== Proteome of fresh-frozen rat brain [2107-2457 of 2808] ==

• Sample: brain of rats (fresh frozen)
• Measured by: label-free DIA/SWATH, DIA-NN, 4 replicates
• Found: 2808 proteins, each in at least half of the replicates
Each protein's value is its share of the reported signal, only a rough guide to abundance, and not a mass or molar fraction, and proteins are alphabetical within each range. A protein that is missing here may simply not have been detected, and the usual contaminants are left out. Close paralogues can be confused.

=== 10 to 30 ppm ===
symbol	protein_id	protein_name
Aacs	Q9JMI1	Acetoacetyl-CoA synthetase
Abca2	Q9ESR9	ATP-binding cassette sub-family A member 2
Abcb1	P43245	ATP-dependent translocase ABCB1
Abcc2	Q63120	ATP-binding cassette sub-family C member 2
Abcf1	Q6MG08	ATP-binding cassette sub-family F member 1
Abcf3	Q66H39	ATP-binding cassette sub-family F member 3
Abhd1	Q5RK23	Protein ABHD1
Abhd6	Q5XI64	Monoacylglycerol lipase ABHD6
Acbd5	A0FKI7	Acyl-CoA-binding domain-containing protein 5
Acot1	O88267	Acyl-coenzyme A thioesterase 1
Acot8	Q8VHK0	Acyl-coenzyme A thioesterase 8
Acox2	P97562	Peroxisomal acyl-coenzyme A oxidase 2
Acp2	P20611	Lysosomal acid phosphatase
Adgrg1	Q8K3V3	Adhesion G-protein coupled receptor G1
Adi1	Q562C9	Acireductone dioxygenase
Aga	P30919	N(4)-(Beta-N-acetylglucosaminyl)-L-asparaginase
Ago2	Q9QZ81	Protein argonaute-2
Agps	Q9EQR2	Alkyldihydroxyacetonephosphate synthase, peroxisomal
Ahi1	Q6DTM3	Jouberin
Amacr	P70473	Alpha-methylacyl-CoA racemase
Anpep	P15684	Aminopeptidase N
Anxa1	P07150	Annexin A1
Aplp2	P15943	Amyloid beta precursor like protein 2
Arfgap2	Q3MID3	ADP-ribosylation factor GTPase-activating protein 2
Arfip1	Q9JHU5	Arfaptin-1
Arglu1	Q5BJT0	Arginine and glutamate-rich protein 1
Arhgef9	Q9QX73	Rho guanine nucleotide exchange factor 9
Asah2	Q91XT9	Neutral ceramidase
Atl3	Q0ZHH6	Atlastin-3
Babam1	Q5XIJ6	BRISC and BRCA1-A complex member 1
Babam2	Q6P7Q1	BRISC and BRCA1-A complex member 2
Bcam	Q9ESS6	Basal cell adhesion molecule
Bckdk	Q00972	Branched-chain alpha-ketoacid dehydrogenase kinase
Becn1	Q91XJ1	Beclin-1
Borcs6	Q66H43	BLOC-1-related complex subunit 6
Brcc3	B2RYM5	Lys-63-specific deubiquitinase BRCC36
C6	Q811M5	Complement component C6
Cacna1a	P54282	Voltage-dependent P/Q-type calcium channel subunit alpha-1A
Cacna1e	Q07652	Voltage-dependent R-type calcium channel subunit alpha-1E
Cacnb1	P54283	Voltage-dependent L-type calcium channel subunit beta-1
Cald1	Q62736	Non-muscle caldesmon
Capn3	P16259	Calpain-3
Capn5	Q8R4C0	Calpain-5
Cbln1	P63182	Cerebellin-1
Cc2d1a	Q66HA5	Coiled-coil and C2 domain-containing protein 1A
Ccdc43	Q5BK07	Coiled-coil domain-containing protein 43
Ccdc47	Q5U2X6	PAT complex subunit CCDC47
Ccdc50	Q810U0	Coiled-coil domain-containing protein 50
Ccdc91	Q6AY97	Coiled-coil domain-containing protein 91
Ccdc93	Q5BJT7	Coiled-coil domain-containing protein 93
Cd151	Q9QZA6	CD151 antigen
Cdc37l1	Q5XIC3	Hsp90 co-chaperone Cdc37-like 1
Cdc5l	O08837	Cell division cycle 5-like protein
Cdh6	P55280	Cadherin-6
Cds1	O35052	Phosphatidate cytidylyltransferase 1
Cfap418	Q6AY71	Cilia- and flagella-associated protein 418
Chga	P10354	Chromogranin-A
Chid1	A0JPQ9	Chitinase domain-containing protein 1
Chmp5	Q4QQV8	Charged multivesicular body protein 5
Ciao1	Q5M7T1	Probable cytosolic iron-sulfur protein assembly protein CIAO1
Clic1	Q6MG61	Chloride intracellular channel protein 1
Clip1	Q9JK25	CAP-Gly domain-containing linker protein 1
Clns1a	Q04753	Methylosome subunit pICln
Cntn4	Q62845	Contactin-4
Cog6	Q68FP9	Conserved oligomeric Golgi complex subunit 6
Commd3	Q6P9U3	COMM domain-containing protein 3
Coq3	Q63159	Ubiquinone biosynthesis O-methyltransferase, mitochondrial
Coq7	Q63619	NADPH-dependent 3-demethoxyubiquinone 3-hydroxylase, mitochondrial
Coq8b	Q6AY19	Atypical kinase COQ8B, mitochondrial
Coro6	Q920J3	Coronin-6
Cpd	Q9JHW1	Carboxypeptidase D
Cpped1	Q66H71	Serine/threonine-protein phosphatase CPPED1
Cpt1c	F1LN46	Palmitoyl thioesterase CPT1C
Crabp1	P62966	Cellular retinoic acid-binding protein 1
Csnk1g3	Q62763	Casein kinase I isoform gamma-3
Cspg4	Q00657	Chondroitin sulfate proteoglycan 4
Ctsl	P07154	Procathepsin L
Cyb5r2	Q6AY12	NADH-cytochrome b5 reductase 2
Dab2ip	Q6P730	Disabled homolog 2-interacting protein
Dcaf8	Q5U2M6	DDB1- and CUL4-associated factor 8
Dcakd	Q6AY55	Dephospho-CoA kinase domain-containing protein
Dcxr	Q920P0	L-xylulose reductase
Ddx46	Q62780	Probable ATP-dependent RNA helicase DDX46
Dek	Q6AXS3	Protein DEK
Dhrs4	Q8VID1	Dehydrogenase/reductase SDR family member 4
Dhx30	Q5BJS0	ATP-dependent RNA helicase DHX30
Dkc1	P40615	H/ACA ribonucleoprotein complex subunit DKC1
Dlgap4	P97839	Disks large-associated protein 4
Dnajc10	Q498R3	DnaJ homolog subfamily C member 10
Dnajc3	Q9R0T3	DnaJ homolog subfamily C member 3
Dnajc8	Q642C0	DnaJ homolog subfamily C member 8
Doc2a	P70611	Double C2-like domain-containing protein alpha
Dohh	Q5PPJ4	Deoxyhypusine hydroxylase
Dr1	Q5XI68	Protein Dr1
Drap1	A0JPP1	Dr1-associated corepressor
Ecsit	Q5XIC2	Evolutionarily conserved signaling intermediate in Toll pathway, mitochondrial
Edc4	Q3ZAV8	Enhancer of mRNA-decapping protein 4
Edf1	P69736	Endothelial differentiation-related factor 1
Ei24	Q4KM77	Etoposide-induced protein 2.4 homolog
Eif1a	Q6VV72	Eukaryotic translation initiation factor 1A
Eif2b3	P70541	Translation initiation factor eIF2B subunit gamma
Eif2b4	Q63186	Translation initiation factor eIF2B subunit delta
Eif2b5	Q64350	Translation initiation factor eIF2B subunit epsilon
Eif5b	B2GUV7	Eukaryotic translation initiation factor 5B
Elp2	Q496Z0	Elongator complex protein 2
Erap1	Q9JJ22	Endoplasmic reticulum aminopeptidase 1
Faf1	Q924K2	FAS-associated factor 1
Fam98a	Q5FWT1	Protein FAM98A
Fank1	Q66H07	Fibronectin type 3 and ankyrin repeat domains 1 protein
Fbxo3	D4ABP9	F-box only protein 3
Fbxo6	Q923V4	F-box only protein 6
Flnc	D3ZHA0	Filamin-C
Fntb	Q02293	Protein farnesyltransferase subunit beta
Frrs1l	D3ZE85	DOMON domain-containing protein FRRS1L
Fuca1	P17164	Tissue alpha-L-fucosidase
Gale	P18645	UDP-glucose 4-epimerase
Gfer	Q63042	FAD-linked sulfhydryl oxidase ALR
Ghitm	Q5XIA8	Growth hormone-inducible transmembrane protein
Glmp	Q68FV6	Glycosylated lysosomal membrane protein
Glyr1	Q5RKH0	Cytokine-like nuclear factor N-PAC
Gna12	Q63210	Guanine nucleotide-binding protein subunit alpha-12
Gosr2	O35165	Golgi SNAP receptor complex member 2
Gpld1	Q8R2H5	Phosphatidylinositol-glycan-specific phospholipase D
Gria1	P19490	Glutamate receptor 1
Gria3	P19492	Glutamate receptor 3
Grin2a	Q00959	Glutamate receptor ionotropic, NMDA 2A
Grm5	P31424	Metabotropic glutamate receptor 5
Gtf2a1	O08949	Transcription initiation factor IIA subunit 1
Gtpbp1	D2XV59	GTP-binding protein 1
Gusb	P06760	Beta-glucuronidase
Hacl1	Q8CHM7	2-hydroxyacyl-CoA lyase 1
Hax1	Q7TSE9	HCLS1-associated protein X-1
Hcn1	Q9JKB0	Potassium/sodium hyperpolarization-activated cyclic nucleotide-gated channel 1
Herc4	Q5PQN1	Probable E3 ubiquitin-protein ligase HERC4
Hmgb2	P52925	High mobility group protein B2
Hspbp1	Q6IMX7	Hsp70-binding protein 1
Huwe1	P51593	E3 ubiquitin-protein ligase HUWE1
Idi1	O35760	Isopentenyl-diphosphate Delta-isomerase 1
Ik	Q66HG8	Protein Red
Ipcef1	Q80VL0	Interactor protein for cytohesin exchange factors 1
Itfg1	Q8R4E1	T-cell immunomodulatory protein
Itpka	P17105	Inositol-trisphosphate 3-kinase A
Jup	Q6P0K8	Junction plakoglobin
Kat7	Q810T5	Histone acetyltransferase KAT7
Katnal1	Q5XIK7	Katanin p60 ATPase-containing subunit A-like 1
Kcnd2	Q63881	A-type voltage-gated potassium channel KCND2
Klc4	Q5PQM2	Kinesin light chain 4
Limk1	P53669	LIM domain kinase 1
Lnpep	P97629	Leucyl-cystinyl aminopeptidase
Lpp	Q5XI07	Lipoma-preferred partner homolog
Lrrfip2	Q4V7E8	Leucine-rich repeat flightless-interacting protein 2
Lrrtm1	D4A6D8	Leucine-rich repeat transmembrane neuronal protein 1
Lztfl1	Q562C6	Leucine zipper transcription factor-like protein 1
Magi2	O88382	Membrane-associated guanylate kinase, WW and PDZ domain-containing protein 2
Maip1	Q6AY04	m-AAA protease-interacting protein 1, mitochondrial
Mark1	O08678	Serine/threonine-protein kinase MARK1
Memo1	Q4QQR9	Protein MEMO1
Mgrn1	Q5XIQ4	E3 ubiquitin-protein ligase MGRN1
Mipep	Q01992	Mitochondrial intermediate peptidase
Mme	P07861	Neprilysin
Mob1a	Q3T1J9	MOB kinase activator 1A
Mprip	Q9ERE6	Myosin phosphatase Rho-interacting protein
Mrpl10	P0C2C4	Large ribosomal subunit protein uL10m
Mrpl16	Q5M818	Large ribosomal subunit protein uL16m
Mrpl17	Q6PDW6	Large ribosomal subunit protein bL17m
Mrpl37	Q6AXT0	Large ribosomal subunit protein mL37
Mrpl9	Q641X9	Large ribosomal subunit protein bL9m
Mrps26	Q9EPJ3	Small ribosomal subunit protein mS26
Mrps31	B0BN56	Small ribosomal subunit protein mS31
Mt-nd4	P05508	NADH-ubiquinone oxidoreductase chain 4
Myo1b	Q05096	Unconventional myosin-Ib
Myo1e	Q63356	Unconventional myosin-Ie
Naa35	Q6DKG0	N-alpha-acetyltransferase 35, NatC auxiliary subunit
Nagk	P81799	N-acetyl-D-glucosamine kinase
Napepld	Q769K2	N-acyl-phosphatidylethanolamine-hydrolyzing phospholipase D
Ncbp1	Q56A27	Nuclear cap-binding protein subunit 1
Ndufaf7	Q5XI79	Protein arginine methyltransferase NDUFAF7, mitochondrial
Necab1	Q9ESB5	N-terminal EF-hand calcium-binding protein 1
Necap2	Q6P756	Adaptin ear-binding coat-associated protein 2
Neo1	P97603	Neogenin
Ngly1	Q5XI55	Peptide-N(4)-(N-acetyl-beta-glucosaminyl)asparagine amidase
Niban2	B4F7E8	Protein Niban 2
Nif3l1	Q4V7D6	NIF3-like protein 1
Nlrx1	Q5FVQ8	NLR family member X1
Nop58	Q9QZ86	Nucleolar protein 58
Nos1	P29476	Nitric oxide synthase 1
Npl	Q66H59	N-acetylneuraminate lyase
Nubp2	Q68FS1	Cytosolic Fe-S cluster assembly factor NUBP2
Nucb2	Q9JI85	Nucleobindin-2
Nudcd2	Q5M823	NudC domain-containing protein 2
Nudt19	Q6AYD9	Acyl-coenzyme A diphosphatase NUDT19
Nup155	P37199	Nuclear pore complex protein Nup155
Nup62	P17955	Nuclear pore glycoprotein p62
Nup85	Q4QQS8	Nuclear pore complex protein Nup85
Nup93	Q66HC5	Nuclear pore complex protein Nup93
Oas1a	Q05961	2'-5'-oligoadenylate synthase 1A
Ocrl	D3ZGS3	Inositol polyphosphate 5-phosphatase OCRL
Olfm2	Q568Y7	Noelin-2
Oplah	P97608	5-oxoprolinase
P16391	P16391	RT1 class I histocompatibility antigen, AA alpha chain
P2rx7	Q64663	P2X purinoceptor 7
Pals1	B4F7E7	Protein PALS1
Pbld	Q68G31	Phenazine biosynthesis-like domain-containing protein
Pbxip1	A2VD12	Pre-B-cell leukemia transcription factor-interacting protein 1
Pdcl	Q63737	Phosducin-like protein
Pde12	Q6AXQ5	2',5'-phosphodiesterase 12
Pdyn	P06300	Proenkephalin-B
Pex14	Q642G4	Peroxisomal membrane protein PEX14
Pfkfb2	Q9JJH5	6-phosphofructo-2-kinase/fructose-2,6-bisphosphatase 2
Phaf1	O08654	Phagosome assembly factor 1
Phka1	Q64649	Phosphorylase b kinase regulatory subunit alpha, skeletal muscle isoform
Pick1	Q9EP80	PRKCA-binding protein
Pigs	Q5XI31	GPI-anchor transamidase component PIGS
Pik3c3	O88763	Phosphatidylinositol 3-kinase catalytic subunit type 3
Pik3r4	P0C0R5	Phosphoinositide 3-kinase regulatory subunit 4
Pip5k1a	D3ZSI8	Phosphatidylinositol 4-phosphate 5-kinase type-1 alpha
Pkn1	Q63433	Serine/threonine-protein kinase N1
Plscr3	Q6QBQ4	Phospholipid scramblase 3
Podxl	Q9WTQ2	Podocalyxin
Pomgnt2	Q5NDF0	Protein O-linked-mannose beta-1,4-N-acetylglucosaminyltransferase 2
Pon1	P55159	Serum paraoxonase/arylesterase 1
Prrt1	Q6MG82	Proline-rich transmembrane protein 1
Psmb8	P28064	Proteasome subunit beta type-8
Psmb9	P28077	Proteasome subunit beta type-9
Ptpn23	O88902	Tyrosine-protein phosphatase non-receptor type 23
Ptprn	Q63259	Receptor-type tyrosine-protein phosphatase-like N
Pyroxd2	Q68FT3	Pyridine nucleotide-disulfide oxidoreductase domain-containing protein 2
Q642A4	Q642A4	UPF0598 protein C8orf82 homolog
Qprt	Q5I0M2	Nicotinate-nucleotide pyrophosphorylase [carboxylating]
Rab13	P35286	Ras-related protein Rab-13
Rab28	P51158	Ras-related protein Rab-28
Rab34	Q5U1Y1	Ras-related protein Rab-34
Rabep2	Q62835	Rab GTPase-binding effector protein 2
Ralgapb	P86410	Ral GTPase-activating protein subunit beta
Rapgef4	Q9Z1C7	Rap guanine nucleotide exchange factor 4
Rasa3	Q9QYJ2	Ras GTPase-activating protein 3
Rasgrf2	Q99JE4	Ras-specific guanine nucleotide-releasing factor 2
Rbm8a	Q27W01	RNA-binding protein 8A
Rbp1	P02696	Retinol-binding protein 1
Rbp4	P04916	Retinol-binding protein 4
Retreg2	Q3MHU5	Reticulophagy regulator 2
Rgs7bp	Q5FVH8	Regulator of G-protein signaling 7-binding protein
Ric8a	Q80ZG1	Chaperone Ric-8A
Rilpl1	D3ZUQ0	RILP-like protein 1
Rimbp2	Q9JIR1	RIMS-binding protein 2
Rims3	Q9JIR3	Regulating synaptic membrane exocytosis protein 3
Rmdn1	Q4G069	Regulator of microtubule dynamics protein 1
Rnmt	Q5U2U7	mRNA cap guanine-N(7) methyltransferase
Rnps1	Q6AYK1	RNA-binding protein with serine-rich domain 1
Ryr2	B0LPN4	Ryanodine receptor 2
S100a4	P05942	Protein S100-A4
S100a6	P05964	Protein S100-A6
Sardh	Q64380	Sarcosine dehydrogenase, mitochondrial
Scn3a	P08104	Sodium channel protein type 3 subunit alpha
Scn8a	O88420	Sodium channel protein type 8 subunit alpha
Scyl1	Q5M9F8	N-terminal kinase-like protein
Sec61a1	P61621	Protein transport protein Sec61 subunit alpha isoform 1
Selenof	Q923V8	Selenoprotein F
Septin10	Q5PQK1	Septin-10
Setd3	G3V6U9	Actin-histidine N-methyltransferase
Shank2	Q9QX74	SH3 and multiple ankyrin repeat domains protein 2
Shc3	O70143	SHC-transforming protein 3
Slc12a4	Q63632	Solute carrier family 12 member 4
Slc20a2	Q63488	Sodium-dependent phosphate transporter 2
Slc25a42	P0C546	Mitochondrial coenzyme A transporter SLC25A42
Slc25a51	Q52KK3	Mitochondrial nicotinamide adenine dinucleotide transporter SLC25A51
Slc2a13	Q921A2	Proton myo-inositol cotransporter
Slc30a3	Q6QIX3	Probable proton-coupled zinc antiporter SLC30A3
Slc34a1	Q06496	Sodium-dependent phosphate transport protein 2A
Slc6a3	P23977	Sodium-dependent dopamine transporter
Slc6a5	P58295	Sodium- and chloride-dependent glycine transporter 2
Slc6a7	P28573	Sodium-dependent proline transporter
Smarca4	Q8K1P7	SWI/SNF-related matrix-associated actin-dependent regulator of chromatin subfamily A member 4
Smpd3	O35049	Sphingomyelin phosphodiesterase 3
Smu1	Q99M63	WD40 repeat-containing protein SMU1
Snap29	Q9Z2P6	Synaptosomal-associated protein 29
Snapin	P60192	SNARE-associated protein Snapin
Snrpc	D3ZCL3	U1 small nuclear ribonucleoprotein C
Sorbs2	O35413	Sorbin and SH3 domain-containing protein 2
Sparc	P16975	SPARC
Spon1	P35446	Spondin-1
Spryd7	Q5M7T2	SPRY domain-containing protein 7
Srp54	Q6AYB5	Signal recognition particle subunit SRP54
Srprb	Q4FZX7	Signal recognition particle receptor subunit beta
Ssrp1	Q04931	FACT complex subunit SSRP1
Stat3	P52631	Signal transducer and activator of transcription 3
Stat5b	P52632	Signal transducer and activator of transcription 5B
Stmn3	Q9JHU6	Stathmin-3
Sts	P15589	Steryl-sulfatase
Stx17	Q9Z158	Syntaxin-17
Stx5	Q08851	Syntaxin-5
Stx8	Q9Z2Q7	Syntaxin-8
Sult1d1	G3V9R3	Sulfotransferase 1 family member D1
Sumo1	Q5I0H3	Small ubiquitin-related modifier 1
Surf1	Q9QXU2	Surfeit locus protein 1
Syt3	P40748	Synaptotagmin-3
Taco1	B2RYT9	Translational activator of cytochrome c oxidase 1
Tbce	Q5FVQ9	Tubulin-specific chaperone E
Tfrc	Q99376	Transferrin receptor protein 1
Tgfb1i1	Q99PD6	Transforming growth factor beta-1-induced transcript 1 protein
Timm21	Q5U2X7	Mitochondrial import inner membrane translocase subunit Tim21
Tmco1	Q5I0H4	Calcium load-activated calcium channel
Tmlhe	Q91ZW6	Trimethyllysine dioxygenase, mitochondrial
Top1	Q9WUL0	DNA topoisomerase 1
Top2a	P41516	DNA topoisomerase 2-alpha
Tp53i11	B3DMA0	Tumor protein p53-inducible protein 11
Tph2	Q8CGU9	Tryptophan 5-hydroxylase 2
Tpmt	Q9Z0T0	Thiopurine S-methyltransferase
Trappc2l	B2RYU6	Trafficking protein particle complex subunit 2-like protein
Trim46	A0A0G2JXN2	Tripartite motif-containing protein 46
Trip12	F1LP64	E3 ubiquitin-protein ligase TRIP12
Txndc2	Q5XHX6	Thioredoxin domain-containing protein 2
Tymp	Q5FVR2	Thymidine phosphorylase
Ubac1	Q5XIR9	Ubiquitin-associated domain-containing protein 1
Ube2b	P63149	Ubiquitin-conjugating enzyme E2 B
Ubxn4	Q5HZY0	UBX domain-containing protein 4
Ufl1	B2GV24	E3 UFM1-protein ligase 1
Ugt8	Q09426	2-hydroxyacylsphingosine 1-beta-galactosyltransferase
Urod	P32362	Uroporphyrinogen decarboxylase
Usp10	Q3KR59	Ubiquitin carboxyl-terminal hydrolase 10
Usp11	Q5D006	Ubiquitin carboxyl-terminal hydrolase 11
Vkorc1l1	Q6TEK3	Vitamin K epoxide reductase complex subunit 1-like protein 1
Vps28	B5DEN9	Vacuolar protein sorting-associated protein 28 homolog
Vps33a	Q63615	Vacuolar protein sorting-associated protein 33A
Vps35l	Q5XI83	VPS35 endosomal protein-sorting factor-like
Vps50	F1LSG8	Syndetin
Vti1a	Q9JI51	Vesicle transport through interaction with t-SNAREs homolog 1A
Washc1	B2RYF7	WASH complex subunit 1
Wdr26	F1LTR1	WD repeat-containing protein 26
Wdr44	Q9R037	WD repeat-containing protein 44
Wdr91	B2RYI0	WD repeat-containing protein 91
Xdh	P22985	Xanthine dehydrogenase/oxidase
Xrcc1	Q9ESZ0	DNA repair protein XRCC1
Ybx1	P62961	Y-box-binding protein 1

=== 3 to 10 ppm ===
gene	accession	protein
Arfgap3	Q4KLN7	ADP-ribosylation factor GTPase-activating protein 3
Cdc42bpa	O54874	Serine/threonine-protein kinase MRCK alpha
Cfdp1	Q75UQ2	Craniofacial development protein 1
Chchd4	Q5BJN5	Mitochondrial intermembrane space import and assembly protein 40
Cnksr2	Q9Z1T4	Connector enhancer of kinase suppressor of ras 2
Dagla	Q5YLM1	Diacylglycerol lipase-alpha
Dlgap1	P97836	Disks large-associated protein 1
Emc3	Q5U2V8	ER membrane protein complex subunit 3
Homer2	O88801	Homer protein homolog 2
Lyn	Q07014	Tyrosine-protein kinase Lyn
Mindy1	Q5BJQ2	Ubiquitin carboxyl-terminal hydrolase MINDY-1
Ndufaf3	O08776	NADH dehydrogenase [ubiquinone] 1 alpha subcomplex assembly factor 3
Plppr4	Q7TMB7	Phospholipid phosphatase-related protein type 4
Rbm3	Q925G0	RNA-binding protein 3
Tor1aip1	Q5PQX1	Torsin-1A-interacting protein 1
Tpbg	Q5PQV5	Trophoblast glycoprotein
Washc2	Q80X08	WASH complex subunit 2